== Ribosomal protein S6 kinase delta-1 (Rps6kc1), Mus musculus [Q8BLK9] ==

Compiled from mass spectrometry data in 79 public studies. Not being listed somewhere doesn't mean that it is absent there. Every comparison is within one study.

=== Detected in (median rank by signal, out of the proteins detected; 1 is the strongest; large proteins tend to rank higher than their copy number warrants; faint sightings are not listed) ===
• cortical GFP-negative cells — rank 1700 of 3200 (1 study)
• thalamus — rank 3300 of 8800 (1 study)
• striatum — rank 3400 of 7200 (4 studies, 2500 to 4000)
• cortical neurons — rank 3600 of 7700 (2 studies, 2800 to 4400)
• hippocampal neurons — rank 3700 of 8000 (1 study)
• microglia — rank 3300 of 6100 (6 studies, 2800 to 5800)
• embryonic fibroblasts — rank 4000 of 8600 (2 studies, 3400 to 4500)
• bone marrow-derived macrophages — rank 3900 of 7800 (3 studies, 3200 to 4000)
• cerebellum — rank 3500 of 6000 (1 study)
• retina — rank 3900 of 7300 (1 study)
• prefrontal cortex — rank 3600 of 6300 (2 studies, 3200 to 4000)
• hippocampus — rank 3800 of 7000 (8 studies, middle half 3200 to 4300)
• brain — rank 3900 of 6900 (14 studies, middle half 3200 to 4600)
• hypothalamus — rank 3700 of 6200 (2 studies, 3300 to 4200)
• dentate gyrus — rank 3300 of 4700 (1 study)
• cultured microglia — rank 4100 of 7000 (1 study)
• spinal cord — rank 4100 of 6900 (1 study)
• cerebral cortex — rank 4200 of 6900 (6 studies, 2400 to 5000)
• astrocytes — rank 4000 of 6100 (1 study)
• kidney — rank 5400 of 11000 (1 study)
• liver — rank 5200 of 9600 (2 studies, 5100 to 5200)
• splenic red pulp macrophages — rank 4300 of 6400 (1 study)
• mini-oocytes — rank 4200 of 6000 (1 study)
• spinal cord macrophages — rank 4900 of 8400 (1 study)
• forebrain — rank 4700 of 7600 (1 study)
• N9 microglia — rank 4400 of 6300 (1 study)
• MIN6 cells — rank 5100 of 8300 (1 study)
• IMG microglial cells — rank 4800 of 7300 (1 study)
• podocytes — rank 4900 of 7400 (1 study)
• spleen — rank 5100 of 7600 (4 studies, 3100 to 5800)
• glomeruli — rank 6000 of 9700 (1 study)
• primary neurons — rank 5800 of 9200 (1 study)
• lung — rank 5500 of 7900 (3 studies, 2300 to 6000)

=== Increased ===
• anti-CD40 + IL-4 (40 h) vs naive — B cells purified from lymph nodes of adult C57BL/6 mice — 3.9-fold (n=3)
• anti-IgM (40 h) vs naive — B cells purified from lymph nodes of adult C57BL/6 mice — 3.7-fold (n=3)
• anti-IgM + IL-4 (40 h) vs naive — B cells purified from lymph nodes of adult C57BL/6 mice — 4.9-fold (n=3)
• CD3/CD28 stimulation for 48 h vs not stimulated, Foxk1 knockout — CD8+ T cells from wild-type mice — 2-fold (n=4)
• Elp3 knockout vs control, both with 50 nM rapamycin — mouse EPP2 pancreatic cancer cells with doxycycline-induced Cas9 — 1.8-fold (n=5)
• tirapazamine-resistant subline (kept in 5 µM tirapazamine) vs parental line — mouse MH22a hepatoma cells — 1.3-fold (n=3)

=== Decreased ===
• IL-4 and IL-33 vs untreated — cultured primary mouse mast cells — 1.6-fold (n=4)

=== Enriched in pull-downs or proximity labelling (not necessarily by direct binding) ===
• LysoTag lysosome IP vs mock IP, wild-type VPS35 — anti-HA pull-downs from immortalized mouse embryonic fibroblasts — 26-fold (n=6)
• LysoTag lysosome IP vs mock IP, VPS35 D620N — anti-HA pull-downs from immortalized mouse embryonic fibroblasts — 11-fold (n=6)
• TMEM192-3xHA anti-HA LysoIP vs untagged background, cells without human APOE — anti-HA lysosome immunoprecipitates from mouse Neuro-2a neuroblastoma cells — 1200-fold (n=3)
• TMEM192-3xHA anti-HA LysoIP vs untagged background, cells expressing human APOE3 — anti-HA lysosome immunoprecipitates from mouse Neuro-2a neuroblastoma cells — 7100-fold (n=3)
• TMEM192-3xHA anti-HA LysoIP vs untagged background, cells expressing human APOE4 — anti-HA lysosome immunoprecipitates from mouse Neuro-2a neuroblastoma cells — 140-fold (n=3)

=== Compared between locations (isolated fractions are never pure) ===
• cerebellum vs frontal cortex — Mus musculus — 1.9-fold lower (n=8)
• kidney vs brain — Mus musculus — 1.6-fold lower (n=2)
• liver vs brain — Mus musculus — 1.4-fold lower (n=2)

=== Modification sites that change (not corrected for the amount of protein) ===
• S280 phosphorylation (Q8BLK9): dexamethasone vs untreated, both insulin-stimulated — mouse 3T3-L1 adipocytes differentiated in culture — 1.6-fold lower (n=4)
• S280 phosphorylation (Q8BLK9): dexamethasone vs untreated, both unstimulated — mouse 3T3-L1 adipocytes differentiated in culture — 1.6-fold lower (n=4)
• S281 phosphorylation (Q8BLK9): 32 °C vs 37 °C, both in 350 mOsm/l medium — quiescent primary lung fibroblasts from mice, grown to confluence in culture — 1.8-fold higher (n=2)
• S422 phosphorylation (Q8BLK9): 32 °C vs 37 °C, both in 350 mOsm/l medium — quiescent primary lung fibroblasts from mice, grown to confluence in culture — 1.5-fold higher (n=2)
• S423 phosphorylation (Q8BLK9): ruxolitinib and EPO vs EPO alone, wild-type JAK2 — mouse Ba/F3 pro-B cells expressing JAK2 — 1.8-fold higher (n=4)
• S426 phosphorylation (Q8BLK9): ruxolitinib and EPO vs EPO alone, wild-type JAK2 — mouse Ba/F3 pro-B cells expressing JAK2 — 1.8-fold higher (n=4)
• S426 phosphorylation (Q8BLK9): Ybx1 shRNA knockdown vs non-targeting shRNA — mouse Ba/F3 pro-B cells expressing JAK2 V617F — 9.2-fold higher (n=4)
• S448 phosphorylation (Q8BLK9): EPO vs untreated, wild-type JAK2 — mouse Ba/F3 pro-B cells expressing JAK2 — 2.3-fold higher (n=4)
• S493 phosphorylation (Q8BLK9): JAK2 V617F vs wild-type JAK2, both untreated — mouse Ba/F3 pro-B cells expressing JAK2 — 1.7-fold higher (n=4)
• S548 phosphorylation (Q8BLK9): JAK2 V617F vs wild-type JAK2, both untreated — mouse Ba/F3 pro-B cells expressing JAK2 — quantified only in V617F untreated (n=4)
• S548 phosphorylation (Q8BLK9): ruxolitinib and EPO vs EPO alone, wild-type JAK2 — mouse Ba/F3 pro-B cells expressing JAK2 — 1.7-fold lower (n=4)
• S558 phosphorylation (Q8BLK9): JAK2 V617F vs wild-type JAK2, both untreated — mouse Ba/F3 pro-B cells expressing JAK2 — 2.8-fold higher (n=4)
• S599+S602 phosphorylation (Q8BLK9): TrkC D240A;D242A knock-in vs wild type — cortex of 4-6 week-old mice — 1.4-fold higher (n=4)
• S634 phosphorylation (Q8BLK9): 4OHT induction of cRAF-ErT2 (2 h) vs non-induced, both with DMSO — Erk1-knockout, Erk2-null mouse embryonic stem cells expressing analogue-sensitive Erk2 Q103A and inducible cRAF-ErT2 — 1.7-fold lower (n=3)
• S634 phosphorylation (Q8BLK9): 32 °C vs 37 °C, both in 350 mOsm/l medium — quiescent primary lung fibroblasts from mice, grown to confluence in culture — 2.4-fold higher (n=2)
• S661 phosphorylation (Q8BLK9): dexamethasone vs untreated, both insulin-stimulated — mouse 3T3-L1 adipocytes differentiated in culture — 1.7-fold lower (n=4)
• S661 phosphorylation (Q8BLK9): 32 °C vs 37 °C, both in 350 mOsm/l medium — quiescent primary lung fibroblasts from mice, grown to confluence in culture — 1.3-fold higher (n=2)
• S778 phosphorylation (Q8BLK9): dexamethasone vs untreated, both insulin-stimulated — mouse 3T3-L1 adipocytes differentiated in culture — 1.6-fold lower (n=4)
• S778 phosphorylation (Q8BLK9): 32 °C vs 37 °C, both in 350 mOsm/l medium — quiescent primary lung fibroblasts from mice, grown to confluence in culture — 1.5-fold higher (n=2)
• S787 phosphorylation (Q8BLK9): ruxolitinib and EPO vs EPO alone, wild-type JAK2 — mouse Ba/F3 pro-B cells expressing JAK2 — 2-fold higher (n=4)
• S790 phosphorylation (Q8BLK9): ruxolitinib and EPO vs EPO alone, wild-type JAK2 — mouse Ba/F3 pro-B cells expressing JAK2 — 1.9-fold higher (n=4)
• S850 phosphorylation (Q8BLK9): BCNU and auranofin (2 h) vs untreated, both without insulin — 3T3-L1 adipocytes differentiated in culture from fibroblasts — 1.7-fold lower (n=4)